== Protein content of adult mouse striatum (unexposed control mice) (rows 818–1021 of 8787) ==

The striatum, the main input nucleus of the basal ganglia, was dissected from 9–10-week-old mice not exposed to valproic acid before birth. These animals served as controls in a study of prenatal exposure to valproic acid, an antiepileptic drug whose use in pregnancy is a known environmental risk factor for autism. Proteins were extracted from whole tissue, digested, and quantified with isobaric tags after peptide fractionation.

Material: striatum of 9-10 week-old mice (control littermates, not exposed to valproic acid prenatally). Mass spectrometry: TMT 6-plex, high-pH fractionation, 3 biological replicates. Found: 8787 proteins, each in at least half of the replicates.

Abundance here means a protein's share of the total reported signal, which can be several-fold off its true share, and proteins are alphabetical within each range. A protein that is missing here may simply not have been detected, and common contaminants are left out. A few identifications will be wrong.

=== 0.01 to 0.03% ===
Abcb8 (Mitochondrial potassium channel ATP-binding subunit) [Q9CXJ4]; Abi1 (Abl interactor 1) [Q8CBW3]; Acadl (Long-chain specific acyl-CoA dehydrogenase, mitochondrial) [P51174]; Acadvl (Very long-chain specific acyl-CoA dehydrogenase, mitochondrial) [P50544]; Aco1 (Cytoplasmic aconitate hydratase) [P28271]; Actr1a (Alpha-centractin) [P61164]; Adcy9 (Adenylate cyclase type 9) [P51830]; Agk (Acylglycerol kinase, mitochondrial) [Q9ESW4]; Ahsa1 (Activator of 90 kDa heat shock protein ATPase homolog 1) [Q8BK64]; Ak1 (Adenylate kinase isoenzyme 1) [Q9R0Y5]; Akr1a1 (Aldo-keto reductase family 1 member A1) [Q9JII6]; Akr1b1 (Aldo-keto reductase family 1 member B1) [P45376]; Aldh1b1 (Aldehyde dehydrogenase X, mitochondrial) [Q9CZS1]; Aldh7a1 (Alpha-aminoadipic semialdehyde dehydrogenase) [Q9DBF1]; Ampd2 (AMP deaminase 2) [Q9DBT5]; Arfgef1 (Brefeldin A-inhibited guanine nucleotide-exchange protein 1) [G3X9K3]; Arfgef3 (Brefeldin A-inhibited guanine nucleotide-exchange protein 3) [Q3UGY8]; Arhgap26 (Rho GTPase-activating protein 26) [Q6ZQ82]; Arhgap5 (Rho GTPase-activating protein 5) [P97393]; Arhgef12 (Rho guanine nucleotide exchange factor 12) [Q8R4H2]; Atp1b2 (Sodium/potassium-transporting ATPase subunit beta-2) [P14231]; Atp6v1d (V-type proton ATPase subunit D) [P57746].
Bclaf1 (Bcl-2-associated transcription factor 1) [Q8K019]; Blmh (Bleomycin hydrolase) [Q8R016]; Ca2 (Carbonic anhydrase 2) [P00920]; Cacna1b (Voltage-dependent N-type calcium channel subunit alpha-1B) [O55017]; Calb2 (Calretinin) [Q08331]; Camkk2 (Calcium/calmodulin-dependent protein kinase kinase 2) [Q8C078]; Capza2 (F-actin-capping protein subunit alpha-2) [P47754]; Ccar2 (Cell cycle and apoptosis regulator protein 2) [Q8VDP4]; Cdc37 (Hsp90 co-chaperone Cdc37) [Q61081]; Cdk17 (Cyclin-dependent kinase 17) [Q8K0D0]; Chchd3 (MICOS complex subunit Mic19) [Q9CRB9]; Chchd6 (MICOS complex subunit Mic25) [Q91VN4]; Chd4 (Chromodomain-helicase-DNA-binding protein 4) [Q6PDQ2]; Cndp2 (Cytosolic non-specific dipeptidase) [Q9D1A2]; Cntn2 (Contactin-2) [Q61330]; Copb1 (Coatomer subunit beta) [Q9JIF7]; Copb2 (Coatomer subunit beta') [O55029]; Cops2 (COP9 signalosome complex subunit 2) [P61202]; Cops4 (COP9 signalosome complex subunit 4) [O88544]; Cox5a (Cytochrome c oxidase subunit 5A, mitochondrial) [P12787]; Cpne6 (Copine-6) [Q9Z140]; Crat (Carnitine O-acetyltransferase) [P47934].
Crym (Ketimine reductase mu-crystallin) [O54983]; Cse1l (Exportin-2) [Q9ERK4]; Csrp1 (Cysteine and glycine-rich protein 1) [P97315]; Dbnl (Drebrin-like protein) [Q62418]; Dclk2 (Serine/threonine-protein kinase DCLK2) [Q6PGN3]; Ddx39b (Spliceosome RNA helicase Ddx39b) [Q9Z1N5]; Dgkh (Diacylglycerol kinase eta) [D3YXJ0]; Dmd (Dystrophin) [P11531]; Dmtn (Dematin) [Q9WV69]; Dnaja2 (DnaJ homolog subfamily A member 2) [Q9QYJ0]; Dynll2 (Dynein light chain 2, cytoplasmic) [Q9D0M5]; Eif3c (Eukaryotic translation initiation factor 3 subunit C) [Q8R1B4]; Eif4a1 (Eukaryotic initiation factor 4A-I) [P60843]; Eif5a (Eukaryotic translation initiation factor 5A-1) [P63242]; Eml1 (Echinoderm microtubule-associated protein-like 1) [Q05BC3]; Etfa (Electron transfer flavoprotein subunit alpha, mitochondrial) [Q99LC5]; Exoc1 (Exocyst complex component 1) [Q8R3S6]; Exoc7 (Exocyst complex component 7) [O35250]; Ezr (Ezrin) [P26040]; Fermt2 (Fermitin family homolog 2) [Q8CIB5]; Flot1 (Flotillin-1) [O08917]; Flot2 (Flotillin-2) [Q60634].
Fmnl2 (Formin-like protein 2) [A2APV2]; G6pdx (Glucose-6-phosphate 1-dehydrogenase X) [Q00612]; Gabra1 (Gamma-aminobutyric acid receptor subunit alpha-1) [P62812]; Gapvd1 (GTPase-activating protein and VPS9 domain-containing protein 1) [Q6PAR5]; Gdap1 (Ganglioside-induced differentiation-associated protein 1) [O88741]; Golga3 (Golgin subfamily A member 3) [P55937]; Gpd1 (Glycerol-3-phosphate dehydrogenase [NAD(+)], cytoplasmic) [P13707]; Gpd1l (Glycerol-3-phosphate dehydrogenase 1-like protein) [Q3ULJ0]; Gps1 (COP9 signalosome complex subunit 1) [Q99LD4]; Gria1 (Glutamate receptor 1) [P23818]; Gria3 (Glutamate receptor 3) [Q9Z2W9]; Gsn (Gelsolin) [P13020]; Gstp1 (Glutathione S-transferase P 1) [P19157]; Hadhb (Trifunctional enzyme subunit beta, mitochondrial) [Q99JY0]; Hapln1 (Hyaluronan and proteoglycan link protein 1) [Q9QUP5]; Hectd1 (E3 ubiquitin-protein ligase HECTD1) [Q69ZR2]; Herc2 (E3 ubiquitin-protein ligase HERC2) [Q4U2R1]; Hibch (3-hydroxyisobutyryl-CoA hydrolase, mitochondrial) [Q8QZS1]; Hip1 (Huntingtin-interacting protein 1) [Q8VD75]; Hpcal4 (Hippocalcin-like protein 4) [Q8BGZ1]; Iars1 (Isoleucine--tRNA ligase, cytoplasmic) [Q8BU30]; Inf2 (Inverted formin-2) [Q0GNC1].
Itsn2 (Intersectin-2) [Q9Z0R6]; Ivd (Isovaleryl-CoA dehydrogenase, mitochondrial) [Q9JHI5]; Jcad (Junctional cadherin 5-associated protein) [Q5DTX6]; Kctd16 (BTB/POZ domain-containing protein KCTD16) [Q5DTY9]; Lars1 (Leucine--tRNA ligase, cytoplasmic) [Q8BMJ2]; Lin7a (Protein lin-7 homolog A) [Q8JZS0]; Lrba (Lipopolysaccharide-responsive and beige-like anchor protein) [Q9ESE1]; Ly6h (Lymphocyte antigen 6H) [Q9WUC3]; Magi2 (Membrane-associated guanylate kinase, WW and PDZ domain-containing protein 2) [Q9WVQ1]; Maob (Amine oxidase [flavin-containing] B) [Q8BW75]; Mark1 (Serine/threonine-protein kinase MARK1) [Q8VHJ5]; Mars1 (Methionine--tRNA ligase, cytoplasmic) [Q68FL6]; Mfn2 (Mitofusin-2) [Q80U63]; Mia3 (Transport and Golgi organization protein 1 homolog) [Q8BI84]; Mtarc2 (Mitochondrial amidoxime reducing component 2) [Q922Q1]; Myh11 (Myosin-11) [O08638]; Myl12b (Myosin regulatory light chain 12B) [Q3THE2]; Nav1 (Neuron navigator 1) [Q8CH77]; Ndrg2 (Protein NDRG2) [Q9QYG0]; Ndufa6 (NADH dehydrogenase [ubiquinone] 1 alpha subcomplex subunit 6) [Q9CQZ5]; Ndufs4 (NADH dehydrogenase [ubiquinone] iron-sulfur protein 4, mitochondrial) [Q9CXZ1]; Ndufs7 (NADH dehydrogenase [ubiquinone] iron-sulfur protein 7, mitochondrial) [Q9DC70].
Nebl (LIM zinc-binding domain-containing Nebulette) [Q9DC07]; Negr1 (Neuronal growth regulator 1) [Q80Z24]; Nherf1 (Na(+)/H(+) exchange regulatory cofactor NHE-RF1) [P70441]; Nomo1 (BOS complex subunit NOMO1) [Q6GQT9]; Nono (Non-POU domain-containing octamer-binding protein) [Q99K48]; Nos1 (Nitric oxide synthase 1) [Q9Z0J4]; Nup93 (Nuclear pore complex protein Nup93) [Q8BJ71]; Otub1 (Ubiquitin thioesterase OTUB1) [Q7TQI3]; Pccb (Propionyl-CoA carboxylase beta chain, mitochondrial) [Q99MN9]; Pebp1 (Phosphatidylethanolamine-binding protein 1) [P70296]; Pgd (6-phosphogluconate dehydrogenase, decarboxylating) [Q9DCD0]; Phyhip (Phytanoyl-CoA hydroxylase-interacting protein) [Q8K0S0]; Pitpnm2 (Membrane-associated phosphatidylinositol transfer protein 2) [Q6ZPQ6]; Plppr4 (Phospholipid phosphatase-related protein type 4) [Q7TME0]; Ppa1 (Inorganic pyrophosphatase) [Q9D819]; Ppib (Peptidyl-prolyl cis-trans isomerase B) [P24369]; Ppp1r1b (Protein phosphatase 1 regulatory subunit 1B) [Q60829]; Prkca (Protein kinase C alpha type) [P20444]; Prps1 (Ribose-phosphate pyrophosphokinase 1) [Q9D7G0]; Psma3 (Proteasome subunit alpha type-3) [O70435]; Psma4 (Proteasome subunit alpha type-4) [Q9R1P0]; Psma6 (Proteasome subunit alpha type-6) [Q9QUM9].
Psmc1 (26S proteasome regulatory subunit 4) [P62192]; Psmd11 (26S proteasome non-ATPase regulatory subunit 11) [Q8BG32]; Psmd6 (26S proteasome non-ATPase regulatory subunit 6) [Q99JI4]; Ptms (Parathymosin) [Q9D0J8]; Ptpn23 (Tyrosine-protein phosphatase non-receptor type 23) [Q6PB44]; Ptprs (Receptor-type tyrosine-protein phosphatase S) [B0V2N1]; Qdpr (Dihydropteridine reductase) [Q8BVI4]; Rack1 (Small ribosomal subunit protein RACK1) [P68040]; Rala (Ras-related protein Ral-A) [P63321]; Ralgapa1 (Ral GTPase-activating protein subunit alpha-1) [Q6GYP7]; Rap1a (Ras-related protein Rap-1A) [P62835]; Rars1 (Arginine--tRNA ligase, cytoplasmic) [Q9D0I9]; Rasgrp2 (RAS guanyl-releasing protein 2) [Q9QUG9]; Rb1cc1 (RB1-inducible coiled-coil protein 1) [Q9ESK9]; Relch (RAB11-binding protein RELCH) [Q148V7]; Rgs7 (Regulator of G-protein signaling 7) [O54829]; Rnpep (Aminopeptidase B) [Q8VCT3]; Rpl5 (Large ribosomal subunit protein uL18) [P47962]; Rpl7 (Large ribosomal subunit protein uL30) [P14148]; Rps6ka2 (Ribosomal protein S6 kinase alpha-2) [Q9WUT3]; Rps6ka5 (Ribosomal protein S6 kinase alpha-5) [Q8C050]; Rtcb (RNA-splicing ligase RtcB homolog) [Q99LF4].
Ryr3 (Ryanodine receptor 3) [A2AGL3]; Sacm1l (Phosphatidylinositol-3-phosphatase SAC1) [Q9EP69]; Sars1 (Serine--tRNA ligase, cytoplasmic) [P26638]; Scg2 (Secretogranin-2) [Q03517]; Serbp1 (SERPINE1 mRNA-binding protein 1) [Q9CY58]; Sf3b1 (Splicing factor 3B subunit 1) [Q99NB9]; Sfxn3 (Sideroflexin-3) [Q91V61]; Sh3glb2 (Endophilin-B2) [Q8R3V5]; Sh3kbp1 (SH3 domain-containing kinase-binding protein 1) [Q8R550]; Slc17a7 (Vesicular glutamate transporter 1) [Q3TXX4]; Slc25a23 (Mitochondrial adenyl nucleotide antiporter SLC25A23) [Q6GQS1]; Slc6a11 (Sodium- and chloride-dependent GABA transporter 3) [P31650]; Smc3 (Structural maintenance of chromosomes protein 3) [Q9CW03]; Smchd1 (Structural maintenance of chromosomes flexible hinge domain-containing protein 1) [Q6P5D8]; Smpd3 (Sphingomyelin phosphodiesterase 3) [Q9JJY3]; Snx6 (Sorting nexin-6) [Q6P8X1]; Srrt (Serrate RNA effector molecule homolog) [Q99MR6]; Srsf1 (Serine/arginine-rich splicing factor 1) [Q6PDM2]; Stmn1 (Stathmin) [P54227]; Stxbp5l (Syntaxin-binding protein 5-like) [Q5DQR4]; Syncrip (Heterogeneous nuclear ribonucleoprotein Q) [Q7TMK9]; Tacc1 (Transforming acidic coiled-coil-containing protein 1) [Q6Y685].
Taok1 (Serine/threonine-protein kinase TAO1) [Q5F2E8]; Tf (Serotransferrin) [Q921I1]; Th (Tyrosine 3-monooxygenase) [P24529]; Timm44 (Mitochondrial import inner membrane translocase subunit TIM44) [O35857]; Tnks1bp1 (182 kDa tankyrase-1-binding protein) [P58871]; Top1 (DNA topoisomerase 1) [Q04750]; Trap1 (Heat shock protein 75 kDa, mitochondrial) [Q9CQN1]; Trim2 (Tripartite motif-containing protein 2) [Q9ESN6]; Trim28 (Transcription intermediary factor 1-beta) [Q62318]; Ttc7b (Tetratricopeptide repeat protein 7B) [E9Q6P5]; Tubb4a (Tubulin beta-4A chain) [Q9D6F9]; Twf1 (Twinfilin-1) [Q91YR1]; Uba2 (SUMO-activating enzyme subunit 2) [Q9Z1F9]; Ube3a (Ubiquitin-protein ligase E3A) [O08759]; Usp14 (Ubiquitin carboxyl-terminal hydrolase 14) [Q9JMA1]; Usp15 (Ubiquitin carboxyl-terminal hydrolase 15) [Q8R5H1]; Vapb (Vesicle-associated membrane protein-associated protein B) [Q9QY76]; Vars1 (Valine--tRNA ligase) [Q9Z1Q9]; Vcpip1 (Deubiquitinating protein VCPIP1) [Q8CDG3]; Vps11 (Vacuolar protein sorting-associated protein 11 homolog) [Q91W86]; Vps45 (Vacuolar protein sorting-associated protein 45) [P97390]; Vps53 (Vacuolar protein sorting-associated protein 53 homolog) [Q8CCB4].
Wasf1 (Actin-binding protein WASF1) [Q8R5H6]; Wdr44 (WD repeat-containing protein 44) [Q6NVE8]; Wdr47 (WD repeat-containing protein 47) [Q8CGF6]; Xpo1 (Exportin-1) [Q6P5F9]; Znf638 (Zinc finger protein 638) [Q61464]; Zzef1 (Zinc finger ZZ-type and EF-hand domain-containing protein 1) [Q5SSH7].